## Small ribosomal subunit protein uS15 (Rps13), Mus musculus [P62301] (entries 1 to 284 of 569)

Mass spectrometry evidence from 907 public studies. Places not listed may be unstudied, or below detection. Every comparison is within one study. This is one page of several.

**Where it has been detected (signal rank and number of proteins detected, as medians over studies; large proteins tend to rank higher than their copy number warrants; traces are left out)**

* Hoxb8 progenitor cells; rank 43 of 4800 (1 study)
* MEF cells; rank 49 of 5100 (1 study)
* forebrain excitatory neurons; rank 50 of 4700 (1 study)
* neuroblastoma tumor; rank 72 of 8200 (2 studies, 69 to 75)
* alveolar macrophages; rank 61 of 4000 (1 study)
* small cell lung cancer cells; rank 74 of 5700 (1 study)
* pancreatic epithelial cells; rank 76 of 5400 (1 study)
* thymus; rank 92 of 7800 (3 studies, 74 to 320)
* Paneth cells (Mus musculus with Salmonella enterica); rank 74 of 4600 (1 study)
* CGR8 cells; rank 85 of 6000 (1 study)
* pancreas; rank 76 of 4000 (4 studies, 43 to 420)
* gastruloids; rank 89 of 5000 (1 study)
* Paneth cells; rank 85 of 4600 (1 study)
* BV-2 cells; rank 98 of 6000 (5 studies, 37 to 140)
* C2C12 cells; rank 99 of 6100 (2 studies, 85 to 110)
* mini-oocytes; rank 110 of 6000 (1 study)
* BMA3.1A7 cells; rank 100 of 5500 (1 study)
* spinal cord stem cell cultures; rank 98 of 4900 (1 study)
* cultured microglia; rank 120 of 7000 (1 study)
* T cells; rank 100 of 5100 (4 studies, 72 to 280)
* intestinal crypts; rank 87 of 3800 (2 studies, 66 to 110)
* cancer-associated fibroblasts; rank 110 of 5500 (1 study)
* Th17 cells; rank 98 of 4600 (2 studies, 60 to 140)
* LM3 cells; rank 110 of 5800 (1 study)
* embryonic stem cells; rank 100 of 4900 (26 studies, middle half 78 to 130)
* dorsal root ganglion; rank 130 of 7900 (3 studies, 110 to 930)
* activated B cells; rank 130 of 7800 (2 studies, 89 to 180)
* LSK hematopoietic stem and progenitor cells; rank 63 of 1500 (1 study)
* anterior presomitic mesoderm; rank 140 of 7500 (1 study)
* Neuro-2a cells; rank 120 of 5200 (4 studies, 50 to 380)
* calvarial osteoblasts; rank 120 of 4800 (1 study)
* mammary tumor cells; rank 90 of 2800 (2 studies, 34 to 140)
* T-cell blasts; rank 110 of 4100 (1 study)
* preosteoclasts; rank 130 of 5600 (1 study)
* bone marrow pro/pre-B cells; rank 110 of 4200 (1 study)
* CD8+ T cells; rank 140 of 6500 (15 studies, middle half 64 to 210)
* cytotoxic T cells; rank 140 of 6600 (5 studies, 100 to 530)
* leukemia stem cells; rank 140 of 6100 (2 studies, 46 to 240)
* bEnd.3 cells; rank 140 of 5300 (2 studies, 120 to 160)
* lung adenocarcinoma cells; rank 140 of 5500 (1 study)
* pluripotent stem cells; rank 160 of 7000 (1 study)
* primary myoblasts; rank 140 of 5000 (2 studies, 130 to 150)
* somites; rank 170 of 7500 (1 study)
* posterior presomitic mesoderm; rank 170 of 7400 (1 study)
* embryonic fibroblasts; rank 140 of 4800 (26 studies, middle half 100 to 220)
* NIH-3T3 cells; rank 130 of 4100 (10 studies, middle half 110 to 170)
* γδT17 cells; rank 160 of 6100 (1 study)
* immortalized macrophages; rank 120 of 3400 (2 studies, 100 to 130)
* muscle stem cells; rank 160 of 5900 (2 studies, 74 to 240)
* CT26 cells; rank 94 of 2100 (1 study)
* spermatogonia; rank 160 of 5900 (2 studies, 120 to 200)
* marginal zone B cells; rank 140 of 4900 (1 study)
* Hepa 1-6 cells; rank 160 of 6100 (2 studies, 44 to 280)
* splenic marginal zone B cells; rank 140 of 4900 (1 study)
* paw skin; rank 170 of 6900 (2 studies)
* IMG microglial cells; rank 180 of 7700 (2 studies, 130 to 240)
* hematopoietic progenitor cells; rank 170 of 6600 (1 study)
* mIMCD-3 cells; rank 150 of 5100 (2 studies, 98 to 210)
* spleen; rank 170 of 6300 (12 studies, middle half 100 to 270)
* cardiac outflow tract; rank 170 of 6200 (1 study)
* lineage-negative bone marrow cells; rank 140 of 4000 (1 study)
* 3T3-L1 adipocytes; rank 120 of 3000 (1 study)
* inhibitory forebrain neurons; rank 140 of 3800 (1 study)
* Ba/F3 cells; rank 160 of 4900 (3 studies, 120 to 210)
* pancreatic cancer cells; rank 190 of 7100 (1 study)
* intestinal organoids; rank 160 of 4600 (3 studies, 46 to 350)
* spleen B cells; rank 180 of 5900 (2 studies, 140 to 230)
* AML12 cells; rank 160 of 4100 (3 studies, 99 to 180)
* RAW264.7 cells; rank 150 of 3800 (6 studies, 53 to 380)
* spermatocytes; rank 210 of 7000 (1 study)
* peritoneal macrophages; rank 210 of 6800 (1 study)
* J774A.1 cells; rank 140 of 3200 (2 studies, 140 to 150)
* preCFU-E bone marrow progenitors; rank 170 of 4400 (1 study)
* colon (Mus musculus with Citrobacter rodentium); rank 180 of 4700 (1 study)
* pericytes; rank 190 of 5000 (1 study)
* tail tendon; rank 130 of 2300 (1 study)
* MPC3 cells; rank 140 of 2500 (1 study)
* head; rank 210 of 5800 (1 study)
* blastocyst; rank 180 of 4200 (5 studies, 91 to 500)
* neural retina; rank 220 of 6200 (2 studies, 180 to 260)
* embryonic cerebral cortex; rank 220 of 6200 (2 studies, 210 to 220)
* CLU177 cells; rank 180 of 4100 (1 study)
* Pfa1 cells; rank 180 of 4100 (1 study)
* MutuDC cells; rank 230 of 6400 (1 study)
* kidney glomerulus; rank 270 of 8800 (1 study)
* bone marrow monocytes; rank 190 of 4100 (1 study)
* macrophages; rank 220 of 5500 (2 studies, 180 to 250)
* lens; rank 160 of 3100 (2 studies, 120 to 200)
* tenocytes; rank 230 of 6200 (1 study)
* prostate; rank 160 of 3100 (2 studies, 120 to 200)
* stomach; rank 260 of 7700 (3 studies, 130 to 270)
* CD4+ T cells; rank 230 of 6100 (9 studies, middle half 180 to 460)
* hippocampal neurons; rank 260 of 7300 (2 studies, 200 to 320)
* GT1-7 cells; rank 180 of 3700 (1 study)
* cultured hippocampal neurons; rank 200 of 4400 (1 study)
* C2C12 myoblasts; rank 130 of 1700 (1 study)
* B cells; rank 240 of 6000 (3 studies, 200 to 2400)
* neocortex; rank 220 of 5100 (1 study)
* colon crypt stem cells; rank 130 of 1600 (1 study)
* retinal progenitor cells; rank 220 of 4700 (1 study)
* Pfa1 embryonic fibroblasts; rank 140 of 1900 (1 study)
* Y1 cells; rank 190 of 3400 (1 study)
* AML cells; rank 240 of 5600 (1 study)
* primary neurons; rank 230 of 5000 (2 studies, 36 to 430)
* immortalized bone marrow-derived macrophages; rank 220 of 4400 (5 studies, 140 to 260)
* submandibular gland; rank 200 of 3900 (1 study)
* distal colon; rank 250 of 6000 (1 study)
* preMegE bone marrow progenitors; rank 220 of 4200 (1 study)
* B16-F10 cells; rank 290 of 7400 (1 study)
* Hoxb8-derived neutrophils; rank 210 of 3900 (1 study)
* cortical neurons; rank 240 of 4900 (9 studies, middle half 200 to 480)
* large intestine; rank 290 of 7300 (1 study)
* proximal colon; rank 260 of 5900 (1 study)
* reticulocytes; rank 150 of 2000 (1 study)
* back skin; rank 210 of 3600 (1 study)
* small intestine; rank 250 of 5200 (3 studies, 240 to 760)
* osteoclasts; rank 210 of 3400 (1 study)
* bone marrow-derived dendritic cells; rank 190 of 2900 (2 studies, 130 to 250)
* bone marrow; rank 180 of 2600 (5 studies, 100 to 360)
* adipose tissue; rank 300 of 6500 (1 study)
* mast cells; rank 300 of 6600 (1 study)
* liver-recruited macrophages; rank 250 of 4600 (1 study)
* RAW264.7 cells (Mus musculus with Streptococcus suis); rank 200 of 2800 (1 study)
* C2C12 myotubes; rank 230 of 3700 (4 studies, 8 to 350)
* colon absorptive progenitor cells; rank 150 of 1600 (1 study)
* KP-1 cells; rank 230 of 3600 (1 study)
* naive CD8+ T cells; rank 260 of 4700 (2 studies, 220 to 310)
* intestinal epithelial cells; rank 330 of 7300 (1 study)
* fibroblasts; rank 310 of 6400 (2 studies, 240 to 380)
* granulosa cells; rank 220 of 3200 (1 study)
* cecal submucosal edema; rank 180 of 2100 (1 study)
* glomeruli; rank 390 of 9700 (1 study)
* MIN6 cells; rank 300 of 5600 (2 studies, 270 to 330)
* lung tumor; rank 290 of 5000 (2 studies, 250 to 320)
* hippocampal CA pyramidal cell layer; rank 250 of 3800 (1 study)
* calvaria; rank 280 of 4600 (1 study)
* gastric epithelial cells; rank 270 of 4400 (1 study)
* cardiac endothelial cells; rank 190 of 2100 (1 study)
* J774A.1 cells (Mus musculus with Mycobacterium smegmatis); rank 87 of 430 (1 study)
* embryo; rank 310 of 5400 (2 studies, 150 to 470)
* glomerulus; rank 280 of 4200 (5 studies, 190 to 880)
* forepaw; rank 250 of 3500 (1 study)
* kidney medullary cells; rank 280 of 4200 (1 study)
* midbrain; rank 310 of 5100 (1 study)
* iKras PDAC cells; rank 310 of 5100 (1 study)
* induced regulatory T cells; rank 270 of 3800 (1 study)
* ileum; rank 170 of 1600 (3 studies, 140 to 250)
* splenic red pulp macrophages; rank 350 of 6400 (1 study)
* Hoxb8-derived macrophages; rank 290 of 4300 (1 study)
* bone marrow-derived dendritic cells (Mus musculus with Murine coronavirus); rank 220 of 2600 (1 study)
* colon enterocytes; rank 170 of 1500 (1 study)
* dentate gyrus granule cell layer; rank 270 of 3700 (1 study)
* blood myeloid cells; rank 360 of 6000 (1 study)
* naive CD4+ T cells; rank 270 of 3500 (4 studies, 200 to 380)
* pancreatic islets; rank 350 of 5500 (7 studies, 100 to 400)
* microglia; rank 350 of 5600 (10 studies, middle half 230 to 460)
* ileum (Mus musculus with Schistosoma mansoni); rank 150 of 1100 (1 study)
* spinal cord macrophages; rank 440 of 8400 (1 study)
* hippocampal slice culture; rank 200 of 1800 (1 study)
* LLC cells; rank 350 of 5500 (1 study)
* skin; rank 250 of 2600 (4 studies, 110 to 380)
* lymph node fibroblastic reticular cells; rank 250 of 2800 (1 study)
* RIL-175 cells; rank 210 of 1900 (1 study)
* spinal cord neural stem cells; rank 360 of 5400 (1 study)
* cortical projection neurons; rank 180 of 1400 (1 study)
* colon; rank 280 of 3300 (12 studies, middle half 200 to 320)
* round spermatids; rank 390 of 6100 (2 studies, 310 to 470)
* cortical cultures; rank 260 of 2700 (2 studies, 240 to 280)
* cerebellum; rank 340 of 4500 (10 studies, middle half 270 to 640)
* sublingual gland; rank 320 of 3900 (1 study)
* muscle satellite cells; rank 270 of 2700 (1 study)
* fetal liver HSPCs; rank 320 of 3800 (1 study)
* pelvis; rank 410 of 6100 (1 study)
* gonadal white adipocytes; rank 460 of 7600 (1 study)
* jejunum; rank 350 of 4500 (4 studies, 190 to 680)
* skin fibroblasts; rank 390 of 5400 (1 study)
* forearm bone; rank 420 of 6400 (1 study)
* cortical cultures (Mus musculus with Human alphaherpesvirus 1); rank 350 of 4100 (1 study)
* liver sinusoidal endothelial cells; rank 440 of 6500 (1 study)
* hepatoma cells; rank 500 of 8600 (1 study)
* bone marrow-derived macrophages; rank 330 of 3600 (13 studies, middle half 160 to 590)
* neural stem cells; rank 330 of 3600 (4 studies, 45 to 890)
* lung tumor-derived cells; rank 240 of 1800 (1 study)
* thoracic aorta; rank 500 of 7900 (1 study)
* cornea; rank 180 of 1000 (2 studies, 100 to 250)
* subcutaneous white adipose tissue; rank 440 of 6100 (3 studies, 360 to 730)
* small intestine epithelium; rank 370 of 4200 (2 studies, 150 to 590)
* periodontal ligament; rank 130 of 500 (1 study)
* colon secretory progenitor cells; rank 190 of 1100 (1 study)
* lung; rank 420 of 5400 (20 studies, middle half 250 to 740)
* N9 microglia; rank 460 of 6300 (1 study)
* bone marrow stromal cells; rank 170 of 800 (1 study)
* blood progenitor cells; rank 540 of 8300 (1 study)
* testis; rank 440 of 5500 (8 studies, middle half 300 to 550)
* peritoneal exudate cells; rank 410 of 4700 (1 study)
* oocytes and preimplantation embryos; rank 310 of 2600 (1 study)
* liver; rank 400 of 4500 (97 studies, middle half 260 to 510)
* lymph node T cells; rank 500 of 7000 (1 study)
* reprogrammed hepatocytes; rank 380 of 3800 (1 study)
* morula; rank 300 of 2400 (4 studies, 170 to 900)
* blood basophils; rank 380 of 3700 (1 study)
* neural progenitor cells; rank 310 of 2400 (3 studies, 69 to 360)
* EpH4 cells; rank 270 of 1800 (1 study)
* E0771 cells; rank 500 of 6000 (1 study)
* cortical GFP-negative cells; rank 420 of 3900 (2 studies, 350 to 490)
* bone marrow inflammatory monocytes; rank 550 of 6700 (1 study)
* bone marrow-derived macrophages (Mus musculus with Mycobacterium avium); rank 310 of 2100 (1 study)
* activated CD4+ T cells; rank 460 of 4600 (2 studies, 250 to 660)
* kidney tubules; rank 530 of 6100 (2 studies, 490 to 560)
* cecum; rank 450 of 4200 (1 study)
* intestinal crypt (Paneth cell-enriched); rank 220 of 1000 (1 study)
* colon epithelium (Mus musculus with Citrobacter rodentium); rank 560 of 6300 (1 study)
* kidney (Mus musculus with Mouse kidney parvovirus); rank 320 of 2100 (1 study)
* B16 cells; rank 530 of 5600 (1 study)
* splenic CD4+ T cells; rank 300 of 1700 (1 study)
* mesangial cells; rank 430 of 3500 (1 study)
* left ventricle; rank 500 of 4700 (6 studies, 410 to 880)
* colon epithelial cells; rank 500 of 4700 (5 studies, 110 to 1000)
* brain endothelial cells; rank 400 of 3100 (7 studies, 240 to 430)
* embryo head; rank 630 of 7400 (1 study)
* right atrium; rank 550 of 5500 (2 studies, 460 to 630)
* left atrium; rank 540 of 5300 (2 studies, 460 to 610)
* NSC-34 cells; rank 590 of 6300 (1 study)
* abscess interface (Mus musculus with Staphylococcus aureus); rank 350 of 2200 (1 study)
* soleus muscle; rank 440 of 3500 (8 studies, middle half 380 to 670)
* brown adipose tissue; rank 500 of 4300 (11 studies, middle half 370 to 580)
* kidney; rank 540 of 5100 (27 studies, middle half 440 to 780)
* PMJ2-R cells; rank 150 of 370 (1 study)
* kidney abscess (Mus musculus with Staphylococcus aureus); rank 350 of 2100 (1 study)
* metaphase II oocytes; rank 310 of 1600 (1 study)
* KPK cells; rank 470 of 3700 (1 study)
* skeletal muscle; rank 440 of 3200 (16 studies, middle half 350 to 740)
* colon tuft cells; rank 220 of 830 (1 study)
* pulmonary artery smooth muscle cells; rank 370 of 2200 (1 study)
* extensor digitorum longus muscle; rank 460 of 3400 (2 studies, 370 to 540)
* glomerular endothelial cells; rank 500 of 4000 (1 study)
* brainstem; rank 560 of 5000 (2 studies, 300 to 830)
* muscle; rank 480 of 3500 (2 studies, 450 to 500)
* mixed forebrain culture; rank 470 of 3300 (1 study)
* right ventricle; rank 560 of 4800 (4 studies, 490 to 1000)
* back skin dermis; rank 360 of 1900 (1 study)
* intestine; rank 640 of 6000 (4 studies, 180 to 1100)
* retina; rank 550 of 4400 (13 studies, middle half 490 to 610)
* triceps brachii muscle; rank 370 of 2000 (1 study)
* germinal vesicle oocytes; rank 510 of 3800 (2 studies, 270 to 740)
* ear dermis; rank 370 of 2000 (1 study)
* activated splenocytes; rank 590 of 5000 (1 study)
* activated T cells; rank 400 of 2300 (1 study)
* Th2 cells; rank 710 of 7200 (2 studies, 530 to 880)
* suprachiasmatic nucleus; rank 320 of 1500 (1 study)
* ovary; rank 700 of 6900 (2 studies, 440 to 960)
* pancreatic cancer organoids; rank 610 of 5100 (1 study)
* natural killer cells; rank 580 of 4600 (1 study)
* circle of Willis; rank 540 of 4000 (1 study)
* hepatocytes; rank 620 of 5300 (4 studies, 210 to 1600)
* humerus; rank 140 of 240 (1 study)
* hippocampal graft (Homo sapiens with Mus musculus); rank 760 of 7600 (1 study)
* intestinal dendritic cells; rank 210 of 580 (1 study)
* kidney cortex; rank 370 of 1800 (1 study)
* Hoxb8-FL cells; rank 450 of 2600 (1 study)
* cornea (Mus musculus with Homo sapiens); rank 260 of 830 (1 study)
* lung neutrophils; rank 570 of 4000 (2 studies, 390 to 750)
* lung endothelial cells; rank 270 of 900 (1 study)
* femur; rank 560 of 3700 (2 studies, 490 to 630)
* subcutaneous adipose tissue; rank 730 of 6200 (2 studies, 460 to 990)
* trachea; rank 340 of 1300 (1 study)
* gastrocnemius muscle; rank 520 of 3100 (6 studies, 360 to 620)
* dorsal root ganglion macrophages; rank 410 of 1900 (1 study)
* gonadal adipose tissue; rank 780 of 6400 (1 study)
* bone marrow neutrophils; rank 600 of 3700 (4 studies, 240 to 1000)
* sciatic nerve; rank 730 of 5500 (6 studies, 290 to 1400)
* Purkinje cells; rank 510 of 2600 (1 study)
* saliva; rank 520 of 2700 (1 study)
* skeletal muscle endothelial cells; rank 280 of 810 (1 study)
* prefrontal cortex; rank 740 of 5600 (4 studies, 460 to 1600)
* aortic root; rank 490 of 2400 (1 study)
* alveolar type 2 cells; rank 610 of 3700 (1 study)
* primary hepatocytes; rank 700 of 4900 (2 studies, 310 to 1100)
* cochlea; rank 390 of 1500 (1 study)
* aorta; rank 610 of 3600 (5 studies, 490 to 1200)
* muscle-tendon junction; rank 600 of 3400 (1 study)
* epididymal white adipose tissue; rank 720 of 4800 (5 studies, 400 to 1200)
* heart endothelial cells; rank 300 of 820 (1 study)
* heart; rank 630 of 3400 (35 studies, middle half 480 to 820)